== Phosphoglycerate mutase (Bpgm), Rattus norvegicus [Q6P6G4] ==

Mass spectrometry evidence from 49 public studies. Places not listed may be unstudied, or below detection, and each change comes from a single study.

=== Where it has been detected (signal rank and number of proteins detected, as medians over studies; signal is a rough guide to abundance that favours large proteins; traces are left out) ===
cerebrospinal fluid; rank 94 of 990 (1 study)
primitive heart tube; rank 420 of 7100 (1 study)
blood; rank 200 of 1400 (1 study)
lung; rank 500 of 7600 (2 studies, 420 to 590)
heart primordium; rank 570 of 7200 (1 study)
right atrium; rank 660 of 5700 (1 study)
cochlea; rank 470 of 2000 (1 study)
left atrium; rank 780 of 5600 (1 study)
right ventricle; rank 1000 of 5300 (1 study)
left ventricle; rank 1100 of 5400 (1 study)
medial prefrontal cortex; rank 1100 of 4500 (1 study)
plantaris muscle; rank 570 of 1100 (1 study)
heart; rank 1200 of 4500 (6 studies, 640 to 3300)
skeletal muscle; rank 1200 of 3400 (1 study)
spinal cord; rank 1900 of 6700 (2 studies, 720 to 3200)
visual cortex; rank 1100 of 1900 (1 study)
kidney; rank 1800 of 5100 (3 studies, 1100 to 2800)
spermatids; rank 1600 of 4200 (1 study)
heart left ventricle; rank 1600 of 3600 (2 studies, 1600 to 1700)
thymus; rank 1700 of 3800 (1 study)
brain; rank 1800 of 3900 (3 studies, 1600 to 3600)
spermatocytes; rank 1900 of 4300 (1 study)
nucleus accumbens; rank 2200 of 5900 (2 studies, 1500 to 3000)
cerebellar white matter; rank 2100 of 4900 (1 study)
frontal cortex; rank 2200 of 5800 (2 studies, 2200 to 2300)
liver; rank 1800 of 3700 (7 studies, 980 to 4000)
cerebellum molecular layer; rank 2300 of 5100 (1 study)
testis; rank 2100 of 4400 (2 studies)
glomerulus; rank 2700 of 6200 (1 study)
hippocampus; rank 2800 of 6400 (4 studies, 2200 to 3400)
trigeminal ganglion; rank 2600 of 4800 (1 study)
medial amygdala; rank 2600 of 4500 (1 study)
neurointermediate lobe of pituitary; rank 3500 of 7400 (2 studies, 3300 to 3600)
INS-1E cells; rank 4300 of 10000 (1 study)
submandibular gland; rank 3100 of 4700 (1 study)
cortical neurons; rank 3200 of 4700 (1 study)

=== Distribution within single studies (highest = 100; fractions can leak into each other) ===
lung 100, skeletal muscle 28, testis 14, kidney 9
fractions of INS-1E cells: cytoplasm 100, whole 33

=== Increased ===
left ventricular myocardium of adult male Sprague-Dawley rats; 4 h after 13.5 min ischemia-reperfusion vs early time point, without preconditioning: 1.9x (n=8)
membrane-enriched fraction of rat L6 myoblast cell line differentiated into myotubes; 1 day of differentiation vs undifferentiated myoblasts: 1.3x (n=3)
membrane-enriched fraction of rat L6 myoblast cell line differentiated into myotubes; 3 days of differentiation vs undifferentiated myoblasts: 1.8x (n=3)
membrane-enriched fraction of rat L6 myoblast cell line differentiated into myotubes; 7-day myotubes vs undifferentiated myoblasts: 2.7x (n=3)
lung tissue of rats; 3 h after oleic acid vs before treatment: 1.7x (n=3)

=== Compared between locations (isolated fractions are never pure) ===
femoral bone tissue of rats; defect callus with scaffold vs contralateral bone, diabetic rats, 21 days: 1.4x lower (n=4)
Rattus norvegicus INS-1E cells; cytoplasm vs total lysate: 2.2x higher (n=3)
Rattus norvegicus INS-1E cells; membrane fraction vs total lysate: quantified only in total (n=3)
Rattus norvegicus; tubules vs glomeruli, after ex vivo perifusion: 17x lower (n=3)
Rattus norvegicus; lung vs kidney: 10x higher (n=4)
heart tissue of rats; right atrium vs right ventricle: 1.5x higher (n=3)
Rattus norvegicus; leg muscle vs kidney: 3.3x higher (n=4)
Rattus norvegicus; testis vs kidney: 1.6x higher (n=4)